# Oryctolagus cuniculus TPT1 (Translationally-controlled tumor protein) [P43348]

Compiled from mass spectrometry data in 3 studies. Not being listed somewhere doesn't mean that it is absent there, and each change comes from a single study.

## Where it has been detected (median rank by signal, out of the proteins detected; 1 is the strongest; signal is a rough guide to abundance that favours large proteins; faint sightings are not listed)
* adipose-derived mesenchymal stem cells: no. 420 of 1800 (1 study)
* heart left ventricle: no. 680 of 4300 (1 study)

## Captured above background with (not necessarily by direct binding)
* anti-DHFR immunoprecipitates from rabbit reticulocyte lysate containing in vitro synthesized DHFR | Oxa1 presequence-DHFR pull-down vs DHFR alone | 2.1x (n=3)